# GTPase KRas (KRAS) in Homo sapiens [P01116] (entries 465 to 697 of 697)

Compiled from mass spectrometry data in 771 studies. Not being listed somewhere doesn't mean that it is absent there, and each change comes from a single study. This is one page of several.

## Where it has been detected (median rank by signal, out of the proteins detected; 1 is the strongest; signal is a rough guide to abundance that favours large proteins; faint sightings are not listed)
* KCNR cells  rank 4900 of 8700 (1 study)
* DKFZ-BT40 cells  rank 3900 of 5600 (1 study)
* H460 cells  rank 4300 of 6500 (1 study)
* pancreatic neuroendocrine neoplasm  rank 4400 of 7000 (1 study)
* MAST109 cells  rank 5000 of 8700 (1 study)
* CD34+ hematopoietic stem/progenitor cells  rank 4500 of 7000 (1 study)
* OV81.2 cells  rank 4600 of 7200 (1 study)
* kidney tubular epithelial cells  rank 5200 of 9200 (1 study)
* HT-1080 cells  rank 4900 of 8200 (3 studies, 1900 to 6000)
* HMy2.C1R cells  rank 4800 of 7700 (1 study)
* mobilized peripheral blood CD34+ cells  rank 4900 of 8300 (1 study)
* MDA-MB-468 cells  rank 4400 of 6700 (3 studies, 2800 to 6100)
* Huh7 cells (Homo sapiens with MERS coronavirus)  rank 4500 of 6900 (1 study)
* RCC4 cells  rank 4300 of 6300 (1 study)
* HPAC cells  rank 4300 of 6100 (1 study)
* osteosarcoma cells  rank 4600 of 7100 (1 study)
* MEG-01 cells  rank 4700 of 7300 (2 studies, 4300 to 5100)
* kidney tubulointerstitium  rank 4500 of 6800 (1 study)
* SK-MEL-2 cells  rank 4400 of 6600 (1 study)
* pericytes (Homo sapiens with Human immunodeficiency virus 1 with Severe acute respiratory syndrome coronavirus 2)  rank 4500 of 6500 (1 study)
* pericytes (Homo sapiens with Severe acute respiratory syndrome coronavirus 2)  rank 4500 of 6500 (1 study)
* SaOS-2 cells  rank 4700 of 7000 (1 study)
* OCI-Ly1 cells  rank 5100 of 7900 (1 study)
* giant cell tumor of bone cells  rank 4900 of 7000 (1 study)
* COR-L24 cells  rank 5400 of 8500 (1 study)
* embryoid bodies  rank 5700 of 9500 (1 study)
* SNU-C5 cells (Homo sapiens with Escherichia coli)  rank 5600 of 9100 (1 study)
* SNU-C5 cells  rank 5300 of 8000 (1 study)
* 1321N1 cells  rank 6200 of 11000 (1 study)
* LP-1 cells  rank 5400 of 8100 (1 study)
* lymphoma cell lines  rank 6100 of 9100 (1 study)
* T-REx-293 cells  rank 6200 of 8900 (1 study)

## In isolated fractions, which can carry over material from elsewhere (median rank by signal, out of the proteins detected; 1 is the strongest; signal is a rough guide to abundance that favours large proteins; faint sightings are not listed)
* A549 cells, early endosomes (Homo sapiens with Influenza A virus)  rank 220 of 7400 (1 study)
* A549 cells, late endosomes (Homo sapiens with Influenza A virus)  rank 250 of 7200 (1 study)
* cerebral cortex, synaptosomes  rank 92 of 840 (1 study)
* MCF10A cells, extracellular vesicles  rank 150 of 2100 (1 study)
* P493-6 cells, membranes  rank 230 of 2700 (1 study)
* amniotic fluid, extracellular vesicles  rank 280 of 4100 (2 studies, 180 to 390)
* HT-29 cells, extracellular vesicles  rank 220 of 2300 (1 study)
* C91/PL cells, virions (Homo sapiens with Human T-lymphotropic virus 1)  rank 220 of 2100 (1 study)
* red blood cells, membranes  rank 170 of 1100 (1 study)
* brain, extracellular vesicles  rank 260 of 2400 (2 studies, 210 to 320)
* urine, extracellular vesicles  rank 240 of 1500 (3 studies, 60 to 280)
* iPSC-derived motor neurons, synaptosomes  rank 360 of 3300 (1 study)
* brain white matter, myelin  rank 440 of 4600 (1 study)
* SW480 cells, extracellular vesicles  rank 280 of 1600 (2 studies, 90 to 460)
* NB-EBC1 cells, plasma membrane  rank 490 of 5000 (1 study)
* LoVo cells, extracellular vesicles  rank 310 of 2000 (1 study)
* seminal plasma, extracellular vesicles  rank 340 of 2200 (1 study)
* ARPE-19 cells, early endosomes  rank 360 of 2600 (1 study)
* NBL-S cells, plasma membrane  rank 500 of 4800 (1 study)
* HUVEC, extracellular vesicles (Homo sapiens with Zika virus)  rank 190 of 660 (1 study)
* DOK cells, migrasomes  rank 360 of 2300 (1 study)
* K562 cells, lysosomes  rank 470 of 3700 (1 study)
* HEK293T cells, REEP5-positive ER membrane vesicles  rank 490 of 3700 (1 study)
* nasal epithelial cells, mucus  rank 560 of 4000 (1 study)
* HEK293 cells, mitochondria  rank 660 of 5100 (4 studies, 360 to 970)
* bronchial epithelial cells, mucus  rank 580 of 4000 (1 study)
* NCCIT cells, membranes  rank 540 of 3400 (1 study)
* K562 cells, mitochondria  rank 530 of 3100 (1 study)
* NLF cells, plasma membrane  rank 640 of 4300 (1 study)
* iPSC-derived astrocytes, extracellular vesicles  rank 600 of 3600 (1 study)
* ascites, extracellular vesicles  rank 390 of 1500 (1 study)
* cerebral cortex, sarkosyl-insoluble fraction  rank 440 of 1800 (1 study)
* iPSC-derived astrocytes, extracellular vesicles (Homo sapiens with JC polyomavirus)  rank 640 of 3600 (1 study)
* naive pluripotent stem cells, chromatin  rank 800 of 5600 (1 study)
* Caco-2 cells, membranes  rank 560 of 2600 (1 study)
* neuroblastoma xenograft, plasma membrane  rank 710 of 4300 (1 study)
* blood plasma, depleted of abundant proteins  rank 650 of 3500 (2 studies, 340 to 960)
* frontal cortex, aggregate-depleted supernatant  rank 430 of 1500 (1 study)
* ARPE-19 cells, late endosomes  rank 550 of 2400 (1 study)
* SH-SY5Y cells, plasma membrane  rank 760 of 4600 (1 study)
* HEK293T cells, extracellular vesicles  rank 740 of 4200 (1 study)
* frontal cortex, sarkosyl-insoluble fraction  rank 540 of 2100 (1 study)
* ARPE-19 cells, extracellular vesicles  rank 500 of 1700 (1 study)
* SK-N-AS cells, plasma membrane  rank 800 of 4400 (1 study)
* Kelly cells, plasma membrane  rank 710 of 3400 (1 study)
* PANC-1 cells, extracellular vesicles  rank 630 of 2500 (1 study)
* LAPC-4 cells, extracellular vesicles  rank 950 of 5600 (1 study)
* NGP cells, plasma membrane  rank 950 of 5500 (1 study)
* kidney organoids, cellular fraction  rank 840 of 4100 (1 study)
* IMR-5 cells, plasma membrane  rank 920 of 4500 (1 study)
* fetal cortex cerebroids, soluble ECM fraction  rank 790 of 2800 (1 study)
* IMR-90 cells, soluble fraction  rank 1300 of 7100 (1 study)
* HEK293T cells, microsomes  rank 1200 of 6400 (1 study)
* SW480 cells, culture medium  rank 1200 of 5100 (1 study)
* Jurkat cells, extracellular vesicles  rank 1100 of 4100 (2 studies, 820 to 1300)
* spinal cord, synaptoneurosomes  rank 1200 of 5500 (1 study)
* K562 cells, lysosomal insoluble fraction  rank 1000 of 3600 (1 study)
* SK-N-BE(2)-C cells, plasma membrane  rank 1300 of 4900 (1 study)
* 16HBE14o- cells, microvesicles (Homo sapiens with Mycobacteroides abscessus)  rank 1300 of 4500 (1 study)
* HEK293F cells, cytoplasm  rank 1700 of 5700 (1 study)
* glioblastoma cells, mitochondria-associated membranes  rank 2000 of 7500 (1 study)
* engineered vascular tissue, ECM-enriched extract (guanidine)  rank 2300 of 7800 (1 study)

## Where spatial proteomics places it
* plasma membrane  U2OS cells, Flp-In 293 cells, MRC-5 cells, fibroblasts, HEK293 cells, SGBS preadipocytes, A549 cells
* cytoplasm  MRC-5 cells, fibroblasts

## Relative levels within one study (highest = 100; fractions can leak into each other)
* pancreas cancer cell lines 100, biliary tract cancer cell lines 81, stomach cancer cell lines 79, large intestine cancer cell lines 70, down to soft tissue cancer cell lines 37
* HCC1187 cells 100, HCC70 cells 90, HCC1569 cells 89, BT-549 cells 78, down to LCC2 cells 52
* NB4 cells 100, PL-21 cells 66, MOLM-13 cells 55, ML-2 cells 51, down to OCI-AML2 cells 26
* SK-MEL-1 cells 100, G-361 cells 66, SK-MEL-3 cells 55, RPMI-7951 cells 55, down to A375 cells 47
* NALM-16 cells 100, P30-OHKUBO cells 91, RCH-ACV cells 59, KOPN-8 cells 56, down to COG-LL-394h cells 21
* SU.86.86 cells 100, KYSE-270 cells 32, TT cells 25, COR-L24 cells 11
* spinal cord 100, subplate 99, dorsal subventricular zone 78, cerebellar white matter 73, down to cerebellar cortex 45
* Caco-2 cells membranes 100, SK-BR-3 cells membranes 11
* SK-N-AS cells 100, Jurkat cells 91, CAL-33 cells 79, HEK293T cells 43
* stromal vascular fraction 100, white adipose tissue 61, adipocytes 46
* SNU-387 cells 100, Huh7 cells 75, HuH-6 cells 63, HLE cells 62, down to HuH-1 cells 40
* NCI-H2030 cells 100, Jurkat cells 95, LPS141 cells 82, SK-MEL-2 cells 72, down to A431 cells 33
* SW1990 cells 100, MIA PaCa-2 cells 54, HPAC cells 37, PANC-1 cells 26, down to AsPC-1 cells 24
* SNU-387 cells 100, Huh7 cells 76, PH5CH-LTm cells 67, PH5CM-LTb1 cells 65, down to HuH-1 cells 40
* GIN31 cells 100, astrocytes 72, GIN8 cells 55, GIN28 cells 47
* KURAMOCHI cells 100, SK-OV-3 cells 21, NIH:OVCAR-3 cells 11, JHOC-5 cells 8, down to A2780 cells 2
* NOMO-1 cells 100, K562 cells 39, MOLM-16 cells 38
* fractions of HEK293T cells: REEP5-positive ER membrane vesicles 100, microsomes 41, whole 15
* fractions of HEK293T cells: SEC61b-positive ER membrane vesicles 100, microsomes 57, whole 32

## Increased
* human A431 epidermoid carcinoma cells; gefitinib (48 h) vs untreated, both with control siRNA: 1.6× (n=3)
* human ASC/TERT1 adipose-derived mesenchymal stem cells carrying an empty vector; osteogenic induction for 14 days vs growth medium (day 0), mock control cells: 1.7× (n=3)
* human cerebral organoids derived from stem cells; day 70 vs day 0 of differentiation: 1.4× (n=4)
* human cerebral organoids derived from stem cells; day 120 vs day 0 of differentiation: 1.4× (n=4)
* 10-week cortical organoids differentiated from human induced pluripotent stem cells vs human induced pluripotent stem cells (UCLiOO017-A-1 line); cortical organoids (IDMA medium) vs undifferentiated iPSCs: 5.1× (n=3)
* 10-week cortical organoids differentiated from human induced pluripotent stem cells vs human induced pluripotent stem cells (UCLiOO017-A-1 line); cortical organoids (BrainPhys medium) vs undifferentiated iPSCs: 4.3× (n=3)
* human neural stem cells differentiated in culture for 14 days vs human neural stem cells in culture; 14 days of differentiation (PBS) vs undifferentiated: 2.9× (n=3)
* human neocortex-derived neuroepithelial stem cell cultures; 60 days of differentiation vs undifferentiated stem cells: 3.7× (n=3)
* human neocortex-derived neuroepithelial stem cell cultures; 90 days of differentiation vs undifferentiated stem cells: 4.6× (n=3)
* patient-derived GNS166 glioma stem cells cultured as adherent neural stem cell cultures; 5 µM FRB44 vs untreated: 1.8× (n=4)
* patient-derived GNS166 glioma stem cells cultured as adherent neural stem cell cultures; 5 µM FRB56 vs untreated: 1.6× (n=4)
* human HCC827 lung adenocarcinoma cells; gefitinib-resistant HCC827/GR vs parental HCC827: 1.7× (n=3)
* human HEK293 Flp-In T-REx cells with tetracycline-induced KRAS-APEX2 fusion; KRAS G12D vs wild-type KRAS expression: 1.6× (n=3)
* human HEK293 Flp-In T-REx cells with tetracycline-induced KRAS-APEX2 fusion; KRAS G13D vs wild-type KRAS expression: 2.1× (n=3)
* human HEK293T cells; MLN4924 (2 µM, 24 h) vs DMSO: 1.7× (n=3)
* extracellular vesicles from human HEK-293T cells; TSPAN2 overexpression vs CD63 overexpression: 1.6× (n=3)
* human HEK293T cells; MG132 vs DMSO in complete medium: 3.7× (n=4)
* human HEK293T cells; MLN4924 vs DMSO in complete medium: 3.1× (n=4)
* human HEK293T cells; MG132 vs DMSO in cysteine-free medium: quantified only in MG132 cys-free (n=4)
* CD34-positive hematopoietic stem cells from mobilized peripheral blood of healthy donors, expanded in vitro; 14 days on 2D polystyrene vs day 0: 1.5× (n=4)
* CD34-positive hematopoietic stem cells from mobilized peripheral blood of healthy donors, expanded in vitro; 14 days on 3D PDMS scaffolds vs day 0: 1.7× (n=4)
* hepatic progenitor cells (day 9 of differentiation) derived from human embryonic stem cells; HNF4A DNA-binding domain deletion vs wild type, at day 9: 1.5× (n=4)
* human HL-60 clone 15 cells; sodium butyrate plus IL-5 (5 days) vs undifferentiated: 1.6× (n=4)
* human hiPSC-derived Ngn2-induced neurons vs human hiPSCs; Ngn2-induced neurons (18 days) vs hiPSCs: 2.7× (n=2)
* human iPSC-derived NGN2-induced glial-free excitatory neurons (igNeurons) differentiated from iPSCs; 9 days of differentiation vs undifferentiated iPSCs: 2.7× (n=3)
* human iPSC-derived NGN2-induced glial-free excitatory neurons (igNeurons) differentiated from iPSCs; day 40 neurons vs undifferentiated iPSCs: 6.1× (n=3)
* human iPSC-derived cells carrying doxycycline-inducible NGN2, cultured feeder-free; day 7 of neuronal induction vs undifferentiated iPSCs: 2.1× (n=3)
* human iPSC-derived cells carrying doxycycline-inducible NGN2, cultured feeder-free; day 14 of neuronal induction vs undifferentiated iPSCs: 2.4× (n=3)
* human induced pluripotent stem cells differentiated into keratinocytes in culture; day 17 of differentiation vs day 0: 1.8× (n=5)
* human Ff-I01 iPSCs differentiated into hepatocyte-like cells in 2D culture; day 7 of differentiation vs day 0 iPSCs: 1.7× (n=3)
* human Ff-I01 iPSCs differentiated into hepatocyte-like cells in 2D culture; day 9 of differentiation vs day 0 iPSCs: 2× (n=3)
* human Ff-I01 iPSCs differentiated into hepatocyte-like cells in 2D culture; day 11 of differentiation vs day 0 iPSCs: 2.2× (n=3)
* human Ff-I01 iPSCs differentiated into hepatocyte-like cells in 2D culture; day 13 of differentiation vs day 0 iPSCs: 2.6× (n=3); this study has 2 more such comparisons
* human jejunal enteroids derived from adult stem cells; basal-out suspension culture vs Matrigel culture, both in differentiation medium for 6 days: 1.6× (n=4)
* human jejunal enteroids derived from adult stem cells; apical-out suspension culture vs Matrigel culture, both in differentiation medium for 6 days: 1.6× (n=4)
* human K029A melanoma cells; pitavastatin (24 h) vs DMSO, in BRAF-inhibitor resistant cells: 1.6× (n=3)
* human LUHMES cells differentiated towards neurons in culture; day 15 of differentiation vs day 0, wild type: quantified only in WT day 15 (n=3)
* mitochondria isolated from human MCF-7 cells; ruxolitinib vs untreated, both in hypoxia (1% O2): 3.2×
* human MCF7 breast cancer cells; long-term estrogen deprivation vs parental regular medium: 1.9× (n=3)
* human MHH-ES-1 Ewing sarcoma cells with doxycycline-inducible EWSR1-FLI1 shRNA; doxycycline-induced EWSR1-FLI1 knockdown vs untreated: 1.7× (n=3)
* human RD-ES Ewing sarcoma cells with doxycycline-inducible EWSR1-FLI1 shRNA; doxycycline-induced EWSR1-FLI1 knockdown vs untreated: 1.8× (n=3)
* human ReNcell neural stem cells differentiated into neurons; day 3 vs day 0 of neuronal induction, 2D culture: 2× (n=2)
* human ReNcell neural stem cells differentiated into neurons; day 8 vs day 0 of neuronal induction, 2D culture: 1.9× (n=2)
* human ReNcell neural stem cells differentiated into neurons; day 18 vs day 0 of neuronal induction, 2D culture: 1.9× (n=2)
* human ReNcell neural stem cells differentiated into neurons; day 18 vs day 0 of neuronal induction, 3D culture: 1.5× (n=2)
* human SH-SY5Y neuroblastoma cells; retinoic acid in 10% FBS for 6 days vs undifferentiated: 2.3× (n=3)
* human SH-SY5Y neuroblastoma cells; retinoic acid then retinoic acid plus TPA in 10% FBS for 6 days vs undifferentiated: 1.6× (n=3)
* human SH-SY5Y neuroblastoma cells; retinoic acid in 3% FBS for 6 days vs undifferentiated: 2.4× (n=3)
* human SK-ES-1 Ewing sarcoma cells with doxycycline-inducible EWSR1-FLI1 shRNA; doxycycline-induced EWSR1-FLI1 knockdown vs untreated: 1.6× (n=3)
* tissue-engineered human veins; reconditioning with whole blood vs decellularized: 1.5× (n=15)

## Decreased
* human 22Rv1 prostate cancer cells vs human RWPE-1 benign prostate epithelial cells; 22Rv1 prostate cancer cells vs benign RWPE-1 cells, both in MEM: 1.7× (n=3)
* colon tissue from colorectal cancer patients; colorectal cancer tumor vs adjacent normal tissue: 1.5× (n=45)
* human GP2d colon cancer cells; 50 nM compound 4 (8 h) vs DMSO: 2× (n=3)
* human GP2d colon cancer cells; 50 nM ACBI3 vs DMSO: 4.4× (n=3)
* human GP2d colon cancer cells; 100 nM ACBI3 vs DMSO: 5.9× (n=3)
* human GP2d colon cancer cells; 50 nM ACBI3 vs 50 nM inactive control compound 8: 4.5× (n=3)
* human HEK293T cells; dTAGV-1 (10 µM, 24 h) vs DMSO in K19-FKBP12(F36V)-expressing cells: 3× (n=3)
* human Huh7 hepatoma cells; MERS-CoV infection (24 h) vs mock: 1.4× (n=3)
* H9 human embryonic stem cells differentiating into induced neurons by NGN2 induction; day 1 vs day 0 of neuronal differentiation: 1.9× (n=2)
* H9 human embryonic stem cells differentiating into induced neurons by NGN2 induction; day 2 vs day 0 of neuronal differentiation: 1.7× (n=2)
* H9 human embryonic stem cells differentiating into induced neurons by NGN2 induction; day 4 vs day 0 of neuronal differentiation: 1.7× (n=2)
* H9 human embryonic stem cells differentiating into induced neurons by NGN2 induction; day 6 vs day 0 of neuronal differentiation: 1.4× (n=2); this study has 3 more such comparisons
* human induced pluripotent stem cells 201B7 vs human dermal fibroblasts HDF1388 in culture; iPSC 201B7 vs parental dermal fibroblasts: 2.6× (n=3)
* laser-microdissected inner epidermis (excluding stratum corneum) of human skin biopsies; lesional vs non-lesional skin of psoriasis patients: 1.5× (n=8)
* human induced pluripotent stem cells differentiated into keratinocytes in culture; passage 0 vs day 17 of differentiation: 1.7× (n=5)
* human KOLF2.1J iPSCs differentiated into neurons in culture; day 3 of neuronal differentiation vs undifferentiated iPSCs: 2.4× (n=5)
* human K029A melanoma cells; chronic BRAF-inhibitor resistant vs parental, both DMSO-treated: 1.6× (n=3)
* human K029A melanoma cells; pitavastatin plus GGPP vs pitavastatin alone, in BRAF-inhibitor resistant cells: 1.4× (n=3)
* lysosomes isolated by Lyso-IP from human K562 CRISPRi cells (total lysosomal extract); ATP6V1E1 knockdown vs non-targeting control: 1.3× (n=3)
* liver tissue of hepatocellular carcinoma patients; hepatocellular carcinoma tumor vs matched adjacent non-tumor tissue: 1.8× (n=8)
* human LNCaP prostate cancer cells vs human RWPE-1 benign prostate epithelial cells; LNCaP prostate cancer cells vs benign RWPE-1 cells, both in MEM: 2.1× (n=3)
* early-stage non-small cell lung cancer tumours; squamous cell carcinoma vs adenocarcinoma: 1.5× (n=32)
* early-stage non-small cell lung cancer tumours; large cell neuroendocrine carcinoma vs adenocarcinoma: 1.8× (n=10)
* in vitro polarized macrophages derived from blood monocytes of healthy donors; M1 polarization (LPS + IFN-gamma) vs M2 polarization (IL-4 + IL-13): 1.7× (n=3)
* pancreatic cells differentiated in vitro from human embryonic stem cell line HUES8; day 59 duct-like organoids vs day 13 pancreatic progenitors: 1.4× (n=3)
* human PC3 prostate cancer cells vs human RWPE-1 benign prostate epithelial cells; PC3 prostate cancer cells vs benign RWPE-1 cells, both in MEM: 2× (n=3)
* human UM-Chor1 chordoma cells expressing Cas9; TBXT-inhibiting DARPin D4 vs control DARPin E3_5, both with IGFBP3 knockout: 1.7× (n=3)

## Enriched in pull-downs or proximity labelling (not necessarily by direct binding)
* anti-FLAG pull-downs from human AC16 cardiomyocytes; FLAG-PLIN5 pull-down vs FLAG-β-Gal pull-down: quantified only in PLIN5 wt IP (n=3)
* anti-FLAG pull-downs from human AC16 cardiomyocytes; FLAG-PLIN5(Δ461-463) pull-down vs FLAG-β-Gal pull-down: quantified only in PLIN5 Δ461-463 IP (n=3)
* anti-FLAG pull-downs from human Caco-2 cells; FLAG-KRAS G12D pull-down vs beads only: 65× (n=3)
* anti-FLAG pull-downs from human Caco-2 cells; FLAG-KRAS G12C pull-down vs beads only: 51× (n=3)
* acyl-biotin exchange pull-downs from human HEK293T cells; with hydroxylamine vs without hydroxylamine: quantified only in with hydroxylamine (n=2)
* pull-downs from human HEK293T cells; SAD P protein wild-type pull-down vs negative control pull-down: 2.7× (n=3)
* pull-downs from human HEK293T cells; SAD P protein S179P mutant pull-down vs negative control pull-down: 3.4× (n=3)
* farnesyl-azide pull-downs from human NCI-H727 lung cancer cells; farnesyl-azide labeled pull-down vs unlabeled control: 2.1× (n=3)
* streptavidin pull-downs from a human pancreatic cell line (KP4, Suit-2 or h6c7) expressing BirA* constructs; BirA*-KRasG12V pull-down vs BirA* alone, cells on plastic dishes: quantified only in KRas plastic (n=3)

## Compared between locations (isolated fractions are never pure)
* Homo sapiens; primary adipocytes vs stromal vascular fraction: 2.2× lower (n=7)
* extracellular vesicles isolated by density gradient from postmortem brain tissue of individuals with Alzheimer's disease; density fraction 4 (endo-lysosomal-enriched EVs) vs fraction 1 (plasma membrane-enriched EVs): 3.1× lower (n=8)
* extracellular vesicles isolated by density gradient from postmortem brain tissue of individuals with Alzheimer's disease; density fraction 7 (mitochondria-enriched EVs) vs fraction 4 (endo-lysosomal-enriched EVs): 3.2× lower (n=8)
* extracellular vesicles isolated by density gradient from postmortem brain tissue of individuals with Alzheimer's disease; density fraction 8 vs fraction 1: 12× lower (n=5)
* Homo sapiens CD4+ T cells; membrane/organelle fraction vs cytosol, resting cells: 4.2× higher (n=3)
* cortical brain tissue of healthy adult humans; isolated cerebral vessels vs bulk cortical tissue: 3.6× lower (n=4)
* Homo sapiens cultured cells; nucleus vs cytoplasm in mock-infected cells: 2× higher (n=4)
* Homo sapiens; cultured fibroblasts vs cultured keratinocytes: 1.7× higher (n=5)
* conditioned medium of human DiFi colorectal cancer cells; exomeres vs extracellular vesicle pellet, 2D culture: quantified only in EV pellet 2D (n=3)
* conditioned medium of human DiFi colorectal cancer cells; supermeres vs extracellular vesicle pellet, 2D culture: quantified only in EV pellet 2D (n=3)
* conditioned medium of human DiFi colorectal cancer cells grown in a 3D hollow-fiber bioreactor; non-vesicular fraction vs small EVs: quantified only in Small EVs (n=4)
* human HEK293T cells expressing cleavable epitope-tagged REEP5; microsomes vs cell lysate: 2.6× higher (n=3)
* human HEK293T cells expressing cleavable epitope-tagged SEC61b; microsomes vs cell lysate: 1.7× higher (n=3)
* Homo sapiens; hiPS cells vs HEK293 cells, both carrying inducible KRAB-dCas9: 3.6× higher (n=3)
* extracellular vesicles from conditioned medium of human Jurkat cells; 30,000 g pellet vs 10,000 g pellet: 2× higher (n=3)
* extracellular vesicles from conditioned medium of human Jurkat cells; 100,000 g pellet vs 10,000 g pellet: 2.4× higher (n=3)
* Homo sapiens; KURAMOCHI vs OVSAHO cells: 26× higher (n=6)
* Homo sapiens; KURAMOCHI vs NIHOVCAR3 cells: 9× higher (n=6)
* Homo sapiens; KURAMOCHI vs CAOV3 cells: 29× higher (n=6)
* sorted cells of the IDH1-mutant astrocytoma-derived line LGG275 after growth factor withdrawal; CD44-negative GLAST-negative oligodendrocyte-like cells vs CD44-positive GLAST-positive astrocyte-like cells: 1.9× lower (n=3)
* Homo sapiens; hSYN1::dTomato+ neurons vs SOX2::EGFP+ progenitors at day 40: 2.3× higher (n=3)
* Homo sapiens; hSYN1::dTomato+ neurons vs SOX2::EGFP+ progenitors at day 90: 1.4× lower (n=3)
* formalin-fixed paraffin-embedded mid-gestation human fetal brain tissue (14-16 gestational weeks); spinal cord vs cerebral cortex: 1.7× higher (n=6)
* human SW480 colorectal cancer cells; small extracellular vesicles vs cell lysate: 25× higher (n=3)
* human SW480 colorectal cancer cells; large extracellular vesicles vs cell lysate: 20× higher (n=3)
* human SW480 colorectal cancer cells; small membrane-bound remnants vs cell lysate: 6.3× higher (n=3)
* human SW620 colorectal cancer cells; small extracellular vesicles vs cell lysate: 19× higher (n=3)
* human SW620 colorectal cancer cells; large extracellular vesicles vs cell lysate: 19× higher (n=3)
* human SW620 colorectal cancer cells; small membrane-bound remnants vs cell lysate: 5.4× higher (n=3)
* Homo sapiens trophectoderm stem cells; extracellular vesicles vs whole cell lysate: quantified only in EVs (n=6)

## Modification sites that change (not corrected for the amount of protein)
* K128 ubiquitination (GlyGly-Lys) (P01116): human A549-ACE2 cells; SARS-CoV-2 infection (24 h) vs mock: 1.6× lower (n=4)
* K128 ubiquitination (GlyGly on lysine) (P01116): human TMD8 B-cell lymphoma cells; CSK inhibitor (5 min) vs DMSO: 1.8× higher (n=2)